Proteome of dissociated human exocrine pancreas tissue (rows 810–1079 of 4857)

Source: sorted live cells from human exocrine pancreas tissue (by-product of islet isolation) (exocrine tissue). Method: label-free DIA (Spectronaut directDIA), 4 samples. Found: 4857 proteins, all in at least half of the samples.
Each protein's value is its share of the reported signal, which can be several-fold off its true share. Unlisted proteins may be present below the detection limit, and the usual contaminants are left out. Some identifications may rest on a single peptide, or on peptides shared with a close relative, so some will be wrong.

rank	symbol	share (%)
810	MCTS1	0.021
811	USP5	0.021
812	SRSF3	0.021
813	ECHS1	0.021
814	ANXA1	0.021
815	RAB5A	0.021
816	PUF60	0.021
817	IARS1	0.021
818	DDAH1	0.021
819	TBC1D24	0.021
820	GNAI2	0.021
821	ARHGAP1	0.021
822	PSMD5	0.021
823	ECHDC1	0.021
824	PAPSS2	0.021
825	ATIC	0.021
826	SRSF2	0.021
827	NCLN	0.021
828	SEPTIN7	0.021
829	NUCKS1	0.021
830	PURA	0.021
831	ELAVL1	0.021
832	ATP2A3	0.02
833	ALG8	0.02
834	SEC62	0.02
835	APPL2	0.02
836	FASTKD2	0.02
837	AQP1	0.02
838	APEH	0.02
839	RAB11B	0.02
840	PSMD11	0.02
841	RPL37A	0.02
842	EIF3F	0.02
843	GSTM3	0.02
844	LSS	0.02
845	ERH	0.02
846	TNPO1	0.02
847	PGM3	0.02
848	CHMP4B	0.02
849	PDLIM5	0.02
850	UBE2I	0.02
851	HSD17B11	0.02
852	ENOPH1	0.02
853	CHMP1B	0.02
854	GLO1	0.02
855	API5	0.02
856	GLRX3	0.02
857	CLIC4	0.02
858	NAPA	0.02
859	RTN3	0.02
860	SLFN5	0.02
861	MMUT	0.02
862	IER3IP1	0.02
863	CD59	0.02
864	UQCRQ	0.02
865	TLN1	0.02
866	TMSB10	0.02
867	NPEPPS	0.02
868	GPD1L	0.02
869	GTF3C4	0.02
870	PSAP	0.02
871	TSPO	0.02
872	BZW1	0.02
873	SRSF9	0.019
874	CAPN2	0.019
875	ATP5IF1	0.019
876	ROCK2	0.019
877	S100A8	0.019
878	MCCC2	0.019
879	OSBP	0.019
880	ALG2	0.019
881	NDUFA13	0.019
882	PSMC5	0.019
883	GLRX	0.019
884	CPT2	0.019
885	CYB5B	0.019
886	UBE2M	0.019
887	CDV3	0.019
888	PPA2	0.019
889	PSMD1	0.019
890	RPL21	0.019
891	PPP1CA	0.019
892	MICOS13	0.019
893	EIF4G2	0.019
894	COQ8A	0.019
895	COX7B	0.019
896	FAM98B	0.019
897	TRIM25	0.019
898	EMC2	0.019
899	MECP2	0.019
900	MAPRE1	0.019
901	RPL3	0.019
902	NIPSNAP2	0.019
903	DKC1	0.019
904	CYC1	0.019
905	SLC25A6	0.019
906	NOP56	0.019
907	SNRPA	0.019
908	DARS2	0.019
909	NDUFB1	0.019
910	EIF1	0.019
911	RAB27A	0.019
912	CTSB	0.019
913	BZW2	0.019
914	BPNT2	0.019
915	HDDC3	0.019
916	CCT5	0.018
917	SYNJ2BP	0.018
918	ALDH18A1	0.018
919	HEXB	0.018
920	CAPG	0.018
921	MAN1A1	0.018
922	SRSF6	0.018
923	HLA-A	0.018
924	RTRAF	0.018
925	GET3	0.018
926	ATL3	0.018
927	TOR1AIP1	0.018
928	PRKAR2A	0.018
929	NIT1	0.018
930	FBXO2	0.018
931	DNAJC3	0.018
932	FLOT1	0.018
933	ALYREF	0.018
934	LAP3	0.018
935	TMED6	0.018
936	CST3	0.018
937	HID1	0.018
938	TECR	0.018
939	SNRPA1	0.018
940	MACROD1	0.018
941	ARFGAP3	0.018
942	PGM2	0.018
943	PSMD13	0.018
944	MTARC2	0.018
945	CLINT1	0.018
946	ELAPOR1	0.018
947	TCP1	0.018
948	ESYT1	0.018
949	FAM162A	0.018
950	GAA	0.018
951	UBE2K	0.018
952	SRP72	0.018
953	APOO	0.018
954	HMGA1	0.018
955	FARSA	0.018
956	TMEM230	0.018
957	EIF3L	0.018
958	CNN3	0.018
959	UBA5	0.017
960	AIMP2	0.017
961	SUPT16H	0.017
962	CHD1L	0.017
963	PTPA	0.017
964	DERL2	0.017
965	RANBP1	0.017
966	HEBP1	0.017
967	MRPL12	0.017
968	MT-CYB	0.017
969	YRDC	0.017
970	MTAP	0.017
971	EIF2S3	0.017
972	CBR1	0.017
973	ABHD14B	0.017
974	ALG11	0.017
975	ADD3	0.017
976	TMEM11	0.017
977	ERI3	0.017
978	ISYNA1	0.017
979	SDF2L1	0.017
980	SEC16A	0.017
981	GSR	0.017
982	EIF2A	0.017
983	PLTP	0.017
984	GTF2I	0.017
985	SNRNP200	0.017
986	PDLIM1	0.017
987	BTF3L4	0.017
988	BLVRB	0.017
989	ACTN1	0.017
990	GALNT3	0.017
991	DYNC1LI1	0.017
992	NDUFB4	0.017
993	ABCF1	0.017
994	TBCA	0.017
995	ANKS1B	0.017
996	ATAD1	0.017
997	PSMB6	0.017
998	REEP6	0.017
999	EML2	0.017
1000	FAU	0.017
1001	TM9SF4	0.017
1002	CAST	0.017
1003	SLC39A7	0.017
1004	NSFL1C	0.017
1005	RTCA	0.017
1006	BUB3	0.017
1007	MAPK1IP1L	0.017
1008	ZMPSTE24	0.017
1009	UROD	0.017
1010	TARS1	0.017
1011	COMT	0.017
1012	TXNDC12	0.017
1013	LUC7L2	0.017
1014	ARPC5L	0.017
1015	PTBP1	0.017
1016	CSRP1	0.017
1017	SF3B2	0.017
1018	RBM8A	0.017
1019	KPNB1	0.016
1020	DPP3	0.016
1021	HMGCS1	0.016
1022	ASS1	0.016
1023	SERPINI2	0.016
1024	RAE1	0.016
1025	PYGB	0.016
1026	RBBP4	0.016
1027	FAM120A	0.016
1028	NHLRC2	0.016
1029	MYCBP	0.016
1030	SELENOF	0.016
1031	UQCR10	0.016
1032	CAVIN1	0.016
1033	THRAP3	0.016
1034	PSMD7	0.016
1035	SEC63	0.016
1036	TPRN	0.016
1037	DYNLL1	0.016
1038	NEDD8	0.016
1039	CAP1	0.016
1040	AP1G1	0.016
1041	ARL1	0.016
1042	FAM131C	0.016
1043	ARHGEF10L	0.016
1044	TUBA4A	0.016
1045	RPIA	0.016
1046	RUSF1	0.016
1047	HNRNPH3	0.016
1048	SSRP1	0.016
1049	MTCH2	0.016
1050	SLC4A4	0.016
1051	AP2M1	0.016
1052	GIPC2	0.016
1053	COX7A1	0.016
1054	NDUFA5	0.016
1055	EEF1E1	0.016
1056	TJP1	0.016
1057	STARD10	0.016
1058	PSMC3	0.016
1059	QDPR	0.016
1060	ARPC5	0.016
1061	KRT7	0.016
1062	PCCA	0.016
1063	HOXC10	0.016
1064	VPS29	0.016
1065	MAPK15	0.016
1066	REG3A	0.016
1067	SKIC8	0.016
1068	ATP6V1E1	0.016
1069	GFM1	0.016
1070	BCLAF1	0.016
1071	UPF1	0.016
1072	SMDT1	0.016
1073	HMGB2	0.016
1074	ETF1	0.016
1075	EIF4B	0.015
1076	CPT1A	0.015
1077	S100A4	0.015
1078	EIF4EBP1	0.015
1079	PNPO	0.015